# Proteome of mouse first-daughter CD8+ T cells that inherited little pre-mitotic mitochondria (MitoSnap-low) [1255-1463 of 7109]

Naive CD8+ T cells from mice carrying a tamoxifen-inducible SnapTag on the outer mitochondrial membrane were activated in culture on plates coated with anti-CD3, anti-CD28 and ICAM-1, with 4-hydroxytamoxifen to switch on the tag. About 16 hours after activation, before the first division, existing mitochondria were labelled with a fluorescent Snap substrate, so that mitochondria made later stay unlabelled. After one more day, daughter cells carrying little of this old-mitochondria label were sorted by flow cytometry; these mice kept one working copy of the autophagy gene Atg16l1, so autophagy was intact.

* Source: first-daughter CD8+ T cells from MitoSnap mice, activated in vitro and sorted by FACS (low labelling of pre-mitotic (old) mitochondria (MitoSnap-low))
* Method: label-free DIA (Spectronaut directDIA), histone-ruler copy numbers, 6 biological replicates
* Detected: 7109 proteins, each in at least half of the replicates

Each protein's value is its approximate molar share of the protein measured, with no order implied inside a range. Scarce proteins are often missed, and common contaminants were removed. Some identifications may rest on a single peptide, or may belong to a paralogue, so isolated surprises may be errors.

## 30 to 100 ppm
* Protein AATF (Aatf)
* 3-ketoacyl-CoA thiolase A, peroxisomal (Acaa1a)
* Acetyl-CoA acetyltransferase, cytosolic (Acat2)
* Beta-actin-like protein 2 (Actbl2)
* Acylphosphatase-1 (Acyp1)
* Acireductone dioxygenase (Adi1)
* GTP:AMP phosphotransferase AK3, mitochondrial (Ak3)
* Delta-aminolevulinic acid dehydratase (Alad)
* Dolichyl-phosphate beta-glucosyltransferase (Alg5)
* Annexin A11 (Anxa11)
* AP-2 complex subunit alpha-1 (Ap2a1)
* Rho GTPase-activating protein 1 (Arhgap1)
* Rho guanine nucleotide exchange factor 2 (Arhgef2)
* ADP-ribosylation factor-like protein 8B (Arl8b)
* V-type proton ATPase subunit F (Atp6v1f)
* Beta-1,4 N-acetylgalactosaminyltransferase 1 (B4galnt1)
* BRCA2 and CDKN1A-interacting protein (Bccip)
* Bcl-2-associated transcription factor 1 (Bclaf1)
* Complement C3 (C3)
* Catalase (Cat)
* Coiled-coil domain-containing protein 25 (Ccdc25)
* T-cell surface antigen CD2 (Cd2)
* T-cell surface glycoprotein CD3 delta chain (Cd3d)
* T-cell surface glycoprotein CD3 epsilon chain (Cd3e)
* CDP-diacylglycerol--inositol 3-phosphatidyltransferase (Cdipt)
* CGG triplet repeat-binding protein 1 (Cggbp1)
* Anamorsin (Ciapin1)
* Clustered mitochondria protein homolog (Cluh)
* COP9 signalosome complex subunit 3 (Cops3)
* COP9 signalosome complex subunit 8 (Cops8)
* Cytochrome c oxidase copper chaperone (Cox17)
* Copine-1 (Cpne1)
* Copine-3 (Cpne3)
* Cellular retinoic acid-binding protein 2 (Crabp2)
* Crk-like protein (Crkl)
* Cytokine receptor-like factor 3 (Crlf3)
* Casein kinase I isoform alpha (Csnk1a1)
* Cystathionine gamma-lyase (Cth)
* Spliceosome-associated protein CWC15 homolog (Cwc15)
* CXXC motif containing zinc binding protein (Czib)
* ATP-dependent RNA helicase DDX42 (Ddx42)
* Exosome complex exonuclease RRP44 (Dis3)
* DnaJ homolog subfamily B member 1 (Dnajb1)
* Dynamin-2 (Dnm2)
* Deoxynucleotidyltransferase terminal-interacting protein 2 (Dnttip2)
* Protein dpy-30 homolog (Dpy30)
* Destrin (Dstn)
* Enoyl-CoA hydratase, mitochondrial (Echs1)
* Enhancer of mRNA-decapping protein 4 (Edc4)
* EH domain-containing protein 1 (Ehd1)
* Eukaryotic translation initiation factor 1A, X-chromosomal (Eif1ax)
* Translation initiation factor eIF2B subunit beta (Eif2b2)
* Translation initiation factor eIF2B subunit delta (Eif2b4)
* Eukaryotic translation initiation factor 5B (Eif5b)
* Exosome complex component CSL4 (Exosc1)
* Exosome complex exonuclease RRP42 (Exosc7)
* Pre-mRNA 3'-end-processing factor FIP1 (Fip1l1)
* Fragile X messenger ribonucleoprotein 1 (Fmr1)
* Tyrosine-protein kinase Fyn (Fyn)
* Stalled ribosome sensor GCN1 (Gcn1)
* Elongation factor G, mitochondrial (Gfm1)
* GDP-L-fucose synthase (Gfus)
* Mannose-1-phosphate guanylyltransferase catalytic subunit beta (Gmppb)
* Glycerol-3-phosphate dehydrogenase, mitochondrial (Gpd2)
* Eukaryotic peptide chain release factor GTP-binding subunit ERF3B (Gspt2)
* Transcription initiation factor IIB (Gtf2b)
* Very-long-chain (3R)-3-hydroxyacyl-CoA dehydratase 3 (Hacd3)
* Holocytochrome c-type synthase (Hccs)
* Non-histone chromosomal protein HMG-14 (Hmgn1)
* Heat shock-related 70 kDa protein 2 (Hspa2)
* Isocitrate dehydrogenase [NAD] subunit gamma 1, mitochondrial (Idh3g)
* Immunoglobulin-binding protein 1 (Igbp1)
* DNA-binding protein Ikaros (Ikzf1)
* KRR1 small subunit processome component homolog (Krr1)
* Lymphocyte activation gene 3 protein (Lag3)
* Ragulator complex protein LAMTOR1 (Lamtor1)
* Protein LLP homolog (Llph)
* Protein LZIC (Lzic)
* Cation-dependent mannose-6-phosphate receptor (M6pr)
* Methyl-CpG-binding domain protein 3 (Mbd3)
* Methyltransferase-like 26 (Mettl26)
* Small ribosomal subunit protein mS23 (Mrps23)
* DNA mismatch repair protein Msh2 (Msh2)
* Mitochondrial carrier homolog 2 (Mtch2)
* Condensin complex subunit 1 (Ncapd2)
* Nuclear cap-binding protein subunit 2 (Ncbp2)
* NADH dehydrogenase [ubiquinone] 1 alpha subcomplex subunit 13 (Ndufa13)
* NADH dehydrogenase [ubiquinone] 1 alpha subcomplex assembly factor 2 (Ndufaf2)
* NADH dehydrogenase [ubiquinone] 1 beta subcomplex subunit 11, mitochondrial (Ndufb11)
* NADH-ubiquinone oxidoreductase 75 kDa subunit, mitochondrial (Ndufs1)
* NADH dehydrogenase [ubiquinone] iron-sulfur protein 6, mitochondrial (Ndufs6)
* Notchless protein homolog 1 (Nle1)
* N-myc-interactor (Nmi)
* RNA-binding protein NOB1 (Nob1)
* Nucleolar protein 10 (Nol10)
* U3 small nucleolar RNA-associated protein NOL7 (Nol7)
* GTPase NRas (Nras)
* 7-methylguanosine phosphate-specific 5'-nucleotidase (Nt5c3b)
* NEDD8 ultimate buster 1 (Nub1)
* Tudor-interacting repair regulator protein (Nudt16l1)
* Nuclear mitotic apparatus protein 1 (Numa1)
* Nuclear pore complex protein Nup133 (Nup133)
* Nuclear pore complex protein Nup155 (Nup155)
* Nucleoporin NUP35 (Nup35)
* Nuclear pore complex protein Nup98-Nup96 (Nup98)
* UDP-N-acetylglucosamine--peptide N-acetylglucosaminyltransferase 110 kDa subunit (Ogt)
* Serine/threonine-protein kinase OSR1 (Oxsr1)
* Phosphoenolpyruvate carboxykinase [GTP], mitochondrial (Pck2)
* PCNA-associated factor (Pclaf)
* Protein RRP5 homolog (Pdcd11)
* Phosducin-like protein 3 (Pdcl3)
* Serine/threonine-protein phosphatase PGAM5, mitochondrial (Pgam5)
* Membrane-associated progesterone receptor component 2 (Pgrmc2)
* Phospholipase A-2-activating protein (Plaa)
* 5'-3' exonuclease PLD3 (Pld3)
* Pleckstrin homology domain-containing family A member 2 (Plekha2)
* Pyridoxal phosphate homeostasis protein (Plpbp)
* Pleiotropic regulator 1 (Plrg1)
* DNA polymerase epsilon subunit 3 (Pole3)
* DNA-directed RNA polymerases I and III subunit RPAC1 (Polr1c)
* Suppressor of SWI4 1 homolog (Ppan)
* Peptidyl-prolyl cis-trans isomerase C (Ppic)
* Protein phosphatase methylesterase 1 (Ppme1)
* Nuclear inhibitor of protein phosphatase 1 (Ppp1r8)
* Serine/threonine-protein phosphatase 4 catalytic subunit (Ppp4c)
* Serine/threonine-protein phosphatase 6 catalytic subunit (Ppp6c)
* DNA primase small subunit (Prim1)
* cAMP-dependent protein kinase type I-alpha regulatory subunit (Prkar1a)
* U4/U6 small nuclear ribonucleoprotein Prp3 (Prpf3)
* Pre-mRNA-processing factor 6 (Prpf6)
* Proteasome subunit beta type-5 (Psmb5)
* Proteasome assembly chaperone 1 (Psmg1)
* Proteasome assembly chaperone 3 (Psmg3)
* Paraspeckle component 1 (Pspc1)
* Polypyrimidine tract-binding protein 3 (Ptbp3)
* Prostaglandin reductase 2 (Ptgr2)
* Transcriptional regulator protein Pur-beta (Purb)
* Ras-related protein Rab-8B (Rab8b)
* Double-strand-break repair protein rad21 homolog (Rad21)
* UV excision repair protein RAD23 homolog A (Rad23a)
* Ran-binding protein 3 (Ranbp3)
* Splicing factor 45 (Rbm17)
* RNA-binding protein 25 (Rbm25)
* Regulator of G-protein signaling 10 (Rgs10)
* mRNA cap guanine-N(7) methyltransferase (Rnmt)
* Ribonuclease P protein subunit p30 (Rpp30)
* Regulation of nuclear pre-mRNA domain-containing protein 1B (Rprd1b)
* Ribosomal protein S6 kinase alpha-3 (Rps6ka3)
* Ribosomal RNA processing protein 1 homolog A (Rrp1)
* RRP12-like protein (Rrp12)
* RRP15-like protein (Rrp15)
* Ribosomal RNA processing protein 1 homolog B (Rrp1b)
* Ribosomal RNA-processing protein 7 homolog A (Rrp7a)
* Phosphatidylinositol-3-phosphatase SAC1 (Sacm1l)
* Sorting and assembly machinery component 50 homolog (Samm50)
* U4/U6.U5 tri-snRNP-associated protein 1 (Sart1)
* Secretory carrier-associated membrane protein 3 (Scamp3)
* Stromal cell-derived factor 2-like protein 1 (Sdf2l1)
* Protein transport protein Sec23B (Sec23b)
* Protein transport protein Sec61 subunit alpha isoform 1 (Sec61a1)
* Protein transport protein Sec61 subunit alpha isoform 2 (Sec61a2)
* Nucleoporin SEH1 (Seh1l)
* Septin-6 (Septin6)
* Serpin B6 (Serpinb6)
* Splicing factor 3B subunit 4 (Sf3b4)
* Neutral amino acid transporter B(0) (Slc1a5)
* Large neutral amino acids transporter small subunit 1 (Slc7a5)
* Small acidic protein (Smap)
* SWI/SNF-related matrix-associated actin-dependent regulator of chromatin subfamily D member 2 (Smarcd2)
* Structural maintenance of chromosomes protein 1A (Smc1a)
* Spermine synthase (Sms)
* Sorting nexin-1 (Snx1)
* Signal peptidase complex subunit 1 (Spcs1)
* Leukosialin (Spn)
* SRSF protein kinase 1 (Srpk1)
* Serine/arginine-rich splicing factor 9 (Srsf9)
* Single-stranded DNA-binding protein, mitochondrial (Ssbp1)
* Signal transducer and activator of transcription 4 (Stat4)
* Succinate--CoA ligase [ADP-forming] subunit beta, mitochondrial (Sucla2)
* Transcription elongation factor SPT5 (Supt5h)
* Transcription elongation factor SPT6 (Supt6h)
* Protein THEMIS (Themis)
* Mitochondrial import inner membrane translocase subunit TIM44 (Timm44)
* Mitochondrial import inner membrane translocase subunit Tim9 (Timm9)
* Transmembrane protein 14C (Tmem14c)
* Mitochondrial import receptor subunit TOM20 homolog (Tomm20)
* Nucleoprotein TPR (Tpr)
* Transformer-2 protein homolog alpha (Tra2a)
* T-cell receptor alpha chain constant (Trac)
* Trafficking protein particle complex subunit 3 (Trappc3)
* tRNA (uracil-5-)-methyltransferase homolog A (Trmt2a)
* Translin-associated protein X (Tsnax)
* Tubulin beta-3 chain (Tubb3)
* Thioredoxin domain-containing protein 12 (Txndc12)
* Ubiquitin-associated protein 2-like (Ubap2l)
* Ubiquitin-conjugating enzyme E2 C (Ube2c)
* Ubiquitin-conjugating enzyme E2 S (Ube2s)
* Ubiquilin-1 (Ubqln1)
* Ubiquitin carboxyl-terminal hydrolase 39 (Usp39)
* U3 small nucleolar RNA-associated protein 18 homolog (Utp18)
* U3 small nucleolar RNA-associated protein 4 homolog (Utp4)
* U3 small nucleolar RNA-associated protein 6 homolog (Utp6)
* Vacuolar protein sorting-associated protein 35 (Vps35)
* WW domain-binding protein 11 (Wbp11)
* WD repeat-containing protein 3 (Wdr3)
* WD repeat-containing protein 5 (Wdr5)
* Zinc finger CCCH domain-containing protein 15 (Zc3h15)
* Zinc finger CCCH-type antiviral protein 1 (Zc3hav1)
* Protein ZNRD2 (Znrd2)